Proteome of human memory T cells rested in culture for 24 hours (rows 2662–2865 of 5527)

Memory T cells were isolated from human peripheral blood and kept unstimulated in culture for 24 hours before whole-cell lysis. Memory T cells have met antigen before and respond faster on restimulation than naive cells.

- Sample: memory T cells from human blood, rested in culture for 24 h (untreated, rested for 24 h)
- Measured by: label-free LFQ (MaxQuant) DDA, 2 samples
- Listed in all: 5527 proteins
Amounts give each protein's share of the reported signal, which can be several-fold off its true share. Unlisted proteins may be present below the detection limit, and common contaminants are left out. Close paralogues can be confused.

symbol	protein	abundance (ppm)	seen in
SPAG9	C-Jun-amino-terminal kinase-interacting protein 4	22	2/2
RMDN1	Regulator of microtubule dynamics protein 1	22	2/2
ARAP1	Arf-GAP with Rho-GAP domain, ANK repeat and PH domain-containing protein 1	22	2/2
UBQLN2	Ubiquilin-2	22	2/2
PAAF1	Proteasomal ATPase-associated factor 1	22	2/2
RAB22A	Ras-related protein Rab-22A	22	2/2
FAM120B	Constitutive coactivator of peroxisome proliferator-activated receptor gamma	22	2/2
CYBC1	Cytochrome b-245 chaperone 1	22	2/2
PEX19/DCAF8	Peroxisomal biogenesis factor 19	22	2/2
AAAS	Aladin	22	2/2
MRPL38	Large ribosomal subunit protein mL38	22	2/2
PTP4A2	Protein tyrosine phosphatase type IVA 2	22	2/2
METTL6	Methyltransferase 6, tRNA N3-cytidine	22	2/2
PRKCD	Protein kinase C delta type	22	2/2
RFC4	Replication factor C subunit 4	22	2/2
NCOA7	Nuclear receptor coactivator 7	22	2/2
THAP11	THAP domain-containing protein 11	22	2/2
CRBN	Protein cereblon	22	2/2
FHIP2A	FHF complex subunit HOOK interacting protein 2A	22	2/2
GPKOW	G-patch domain and KOW motifs-containing protein	22	2/2
FNBP4	Formin-binding protein 4	22	2/2
A1BG	Alpha-1B-glycoprotein	22	2/2
ANKHD1	Ankyrin repeat and KH domain-containing protein 1	22	2/2
UTP23	rRNA-processing protein UTP23 homolog	22	2/2
CHCHD4	Mitochondrial intermembrane space import and assembly protein 40	22	2/2
KAT6A	Histone acetyltransferase KAT6A	22	2/2
LIME1	Lck interacting transmembrane adaptor 1	22	2/2
MYD88	Myeloid differentiation primary response protein MyD88	21	2/2
DCTPP1	dCTP pyrophosphatase 1	21	2/2
DDX31	ATP-dependent DNA helicase DDX31	21	2/2
CRYZL1	Quinone oxidoreductase-like protein 1	21	2/2
RHOF	Rho-related GTP-binding protein RhoF	21	2/2
ASAP1	Arf-GAP with SH3 domain, ANK repeat and PH domain-containing protein 1	21	2/2
UIMC1	BRCA1-A complex subunit RAP80	21	2/2
FN1	Fibronectin	21	2/2
NAXD	ATP-dependent (S)-NAD(P)H-hydrate dehydratase	21	2/2
MCM2	DNA replication licensing factor MCM2	21	2/2
PTCD3	Small ribosomal subunit protein mS39	21	2/2
ARFGAP1	ADP-ribosylation factor GTPase-activating protein 1	21	2/2
TNIP1	TNFAIP3-interacting protein 1	21	2/2
PAPSS1	Bifunctional 3'-phosphoadenosine 5'-phosphosulfate synthase 1	21	2/2
ZNF638	Zinc finger protein 638	21	2/2
CHLSN	Protein cholesin	21	2/2
LLPH	Protein LLP homolog	21	2/2
BRK1	Protein BRICK1	21	2/2
ORC4	Origin recognition complex subunit 4	21	2/2
PRKAB1	5'-AMP-activated protein kinase subunit beta-1	21	2/2
TMA16	Translation machinery-associated protein 16	21	2/2
LPP	Lipoma-preferred partner	21	2/2
BLOC1S2	Biogenesis of lysosome-related organelles complex 1 subunit 2	21	2/2
MALT1	Mucosa-associated lymphoid tissue lymphoma translocation protein 1	21	2/2
WASHC4	WASH complex subunit 4	21	2/2
HOOK3	Protein Hook homolog 3	21	2/2
CTSH	Pro-cathepsin H	21	2/2
MAP7D1	MAP7 domain-containing protein 1	21	2/2
GPA33	Cell surface A33 antigen	21	2/2
TAF4	Transcription initiation factor TFIID subunit 4	21	2/2
BYSL	Bystin	21	2/2
ELP2	Elongator complex protein 2	21	2/2
SLC25A22	Mitochondrial glutamate carrier 1	21	2/2
CHKB	Choline/ethanolamine kinase	21	2/2
TXNRD2	Thioredoxin reductase 2, mitochondrial	21	2/2
COMMD10	COMM domain-containing protein 10	21	2/2
AHSG	Alpha-2-HS-glycoprotein	21	1/2
CLNS1A	Methylosome subunit pICln	21	2/2
CNOT7	CCR4-NOT transcription complex subunit 7	21	2/2
FBLN1	Fibulin-1	21	2/2
MCM6	DNA replication licensing factor MCM6	21	2/2
ATP5F1E/ATP5F1EP2	ATP synthase F(1) complex subunit epsilon, mitochondrial	21	2/2
DHX36	ATP-dependent DNA/RNA helicase DHX36	20	2/2
LAMTOR3	Ragulator complex protein LAMTOR3	20	2/2
NLRP1	NACHT, LRR and PYD domains-containing protein 1	20	2/2
INTS5	Integrator complex subunit 5	20	2/2
RABGAP1	Rab GTPase-activating protein 1	20	2/2
NFYC	Nuclear transcription factor Y subunit gamma	20	2/2
PPP1R9B	Neurabin-2	20	2/2
METTL26	Methyltransferase-like 26	20	2/2
SAP30BP	SAP30-binding protein	20	2/2
HACD3	Very-long-chain (3R)-3-hydroxyacyl-CoA dehydratase 3	20	2/2
CA5B	Carbonic anhydrase 5B, mitochondrial	20	2/2
RBCK1	RanBP-type and C3HC4-type zinc finger-containing protein 1	20	2/2
TRAPPC6B	Trafficking protein particle complex subunit 6B	20	2/2
ATP6V1C1	V-type proton ATPase subunit C 1	20	2/2
BCL7C	B-cell CLL/lymphoma 7 protein family member C	20	2/2
VPS28	Vacuolar protein sorting-associated protein 28 homolog	20	2/2
SMAD4	Mothers against decapentaplegic homolog 4	20	2/2
TOR1A	Torsin-1A	20	2/2
FAF2	FAS-associated factor 2	20	2/2
GTF2F1	General transcription factor IIF subunit 1	20	2/2
RHEB	GTP-binding protein Rheb	20	2/2
SP140	Nuclear body protein SP140	20	2/2
COX17	Cytochrome c oxidase copper chaperone	20	2/2
RIOX1	Ribosomal oxygenase 1	20	2/2
PLCL2	Inactive phospholipase C-like protein 2	20	2/2
SHC1	SHC-transforming protein 1	20	2/2
FAF1	FAS-associated factor 1	20	2/2
PGP	Glycerol-3-phosphate phosphatase	20	2/2
NDUFB7	NADH dehydrogenase [ubiquinone] 1 beta subcomplex subunit 7	20	2/2
TAF6	Transcription initiation factor TFIID subunit 6	20	2/2
ZNF830	Zinc finger protein 830	20	2/2
ISCU	Iron-sulfur cluster assembly enzyme ISCU	20	2/2
CASP4	Caspase-4	20	2/2
RPP30	Ribonuclease P protein subunit p30	20	2/2
RTN4	Reticulon-4	20	2/2
EXOC3	Exocyst complex component 3	20	2/2
SIRT5	NAD-dependent protein deacylase sirtuin-5, mitochondrial	20	2/2
RSF1	Remodeling and spacing factor 1	20	2/2
UBE3C	Ubiquitin-protein ligase E3C	20	2/2
SP110	Sp110 nuclear body protein	20	2/2
PPP3CC	Serine/threonine-protein phosphatase 2B catalytic subunit gamma isoform	20	2/2
GSK3A	Glycogen synthase kinase-3 alpha	20	2/2
POLD4	DNA polymerase delta subunit 4	20	2/2
UBXN7	UBX domain-containing protein 7	20	2/2
IPO9	Importin-9	20	2/2
PREB	Guanine nucleotide-exchange factor SEC12	20	2/2
COQ5	2-methoxy-6-polyprenyl-1,4-benzoquinol methylase, mitochondrial	20	2/2
SHPK	Sedoheptulokinase	19	2/2
GPATCH8	G patch domain-containing protein 8	19	2/2
GCC2	GRIP and coiled-coil domain-containing protein 2	19	2/2
PPIF	Peptidyl-prolyl cis-trans isomerase F, mitochondrial	19	2/2
WAC	WW domain-containing adapter protein with coiled-coil	19	2/2
PDPK1/PDPK2P	3-phosphoinositide-dependent protein kinase 1	19	2/2
INTS7	Integrator complex subunit 7	19	2/2
STOM	Stomatin	19	2/2
ATP13A1	Endoplasmic reticulum transmembrane helix translocase	19	2/2
MFN2	Mitofusin-2	19	2/2
WDR70	WD repeat-containing protein 70	19	2/2
NLRC3	NLR family CARD domain-containing protein 3	19	2/2
CHD2	Chromodomain-helicase-DNA-binding protein 2	19	2/2
HAUS3	HAUS augmin-like complex subunit 3	19	2/2
SUPT4H1	Transcription elongation factor SPT4	19	2/2
CNOT3	CCR4-NOT transcription complex subunit 3	19	2/2
HSD17B11	Estradiol 17-beta-dehydrogenase 11	19	2/2
MCU	Calcium uniporter protein, mitochondrial	19	2/2
KDM3B	Lysine-specific demethylase 3B	19	2/2
PTGES2	Prostaglandin E synthase 2	19	2/2
UBXN4	UBX domain-containing protein 4	19	2/2
LEO1	RNA polymerase-associated protein LEO1	19	2/2
HMCES	Abasic site processing protein HMCES	19	2/2
PCCA	Propionyl-CoA carboxylase alpha chain, mitochondrial	19	2/2
TEX10	Testis-expressed protein 10	19	2/2
NAPG	Gamma-soluble NSF attachment protein	19	2/2
AKAP8L	A-kinase anchor protein 8-like	19	2/2
EDC3	Enhancer of mRNA-decapping protein 3	19	2/2
CCDC9	Coiled-coil domain-containing protein 9	19	2/2
WDFY1	WD repeat and FYVE domain-containing protein 1	19	2/2
HSPBP1	Hsp70-binding protein 1	19	2/2
IGHM	Immunoglobulin heavy constant mu	19	2/2
DGLUCY	D-glutamate cyclase, mitochondrial	19	2/2
PICALM	Phosphatidylinositol-binding clathrin assembly protein	19	2/2
SVIL	Supervillin	19	2/2
COQ6	Ubiquinone biosynthesis monooxygenase COQ6, mitochondrial	19	2/2
WIPI2	WD repeat domain phosphoinositide-interacting protein 2	19	2/2
LACTB2	Endoribonuclease LACTB2	19	2/2
RFX1	MHC class II regulatory factor RFX1	19	2/2
NME3	Nucleoside diphosphate kinase 3	19	2/2
GMEB1	Glucocorticoid modulatory element-binding protein 1	19	2/2
VPS8	Vacuolar protein sorting-associated protein 8 homolog	19	2/2
DNAJC2	DnaJ homolog subfamily C member 2	19	2/2
TRAPPC3	Trafficking protein particle complex subunit 3	19	2/2
SMPD4		19	2/2
AP1G2	AP-1 complex subunit gamma-like 2	19	2/2
PHYKPL	5-phosphohydroxy-L-lysine phospho-lyase	19	2/2
CAMK1D	Calcium/calmodulin-dependent protein kinase type 1D	19	2/2
AIDA	Axin interactor, dorsalization-associated protein	19	2/2
POLR2J/POLR2J2/POLR2J3	DNA-directed RNA polymerase II subunit RPB11-a	19	2/2
LBH	Protein LBH	19	2/2
RRAGA	Ras-related GTP-binding protein A	18	2/2
RPS6KB1	Ribosomal protein S6 kinase beta-1	18	2/2
PLEKHA1	Pleckstrin homology domain-containing family A member 1	18	2/2
COMMD8	COMM domain-containing protein 8	18	2/2
COQ9	Ubiquinone biosynthesis protein COQ9, mitochondrial	18	2/2
FAHD2A	Oxaloacetate tautomerase FAHD2A, mitochondrial	18	2/2
DDAH2	Putative hydrolase DDAH2	18	2/2
CCNK	Cyclin-K	18	2/2
STRIP1	Striatin-interacting protein 1	18	2/2
VAPB	Vesicle-associated membrane protein-associated protein B/C	18	2/2
RNASEH2C	Ribonuclease H2 subunit C	18	2/2
PRPF39	Pre-mRNA-processing factor 39	18	2/2
ARPP19	cAMP-regulated phosphoprotein 19	18	2/2
FIBP	Acidic fibroblast growth factor intracellular-binding protein	18	2/2
TLE5	TLE family member 5	18	2/2
NBAS	NBAS subunit of NRZ tethering complex	18	2/2
PRCC	Proline-rich protein PRCC	18	2/2
FAM98A	Protein FAM98A	18	2/2
CHMP5	Charged multivesicular body protein 5	18	2/2
DMAC2L	ATP synthase subunit s, mitochondrial	18	2/2
GRWD1	Glutamate-rich WD repeat-containing protein 1	18	2/2
UBR5	E3 ubiquitin-protein ligase UBR5	18	2/2
ORC3	Origin recognition complex subunit 3	18	2/2
ASMTL	Probable bifunctional dTTP/UTP pyrophosphatase/methyltransferase protein	18	2/2
TANK	TRAF family member-associated NF-kappa-B activator	18	2/2
NCLN	BOS complex subunit NCLN	18	2/2
GLRX5	Glutaredoxin-related protein 5, mitochondrial	18	2/2
COX7A2L	Cytochrome c oxidase subunit 7A2-like, mitochondrial	18	2/2
PITPNM1	Membrane-associated phosphatidylinositol transfer protein 1	18	2/2
STAT2	Signal transducer and activator of transcription 2	18	2/2
ATAD1	Outer mitochondrial transmembrane helix translocase	18	2/2
RRS1	Ribosome biogenesis regulatory protein homolog	18	2/2
PIH1D1	PIH1 domain-containing protein 1	18	2/2
RING1	E3 ubiquitin-protein ligase RING1	18	2/2
ISY1	Pre-mRNA-splicing factor ISY1 homolog	18	2/2
VPS26C	Vacuolar protein sorting-associated protein 26C	18	2/2
PHF3	PHD finger protein 3	18	2/2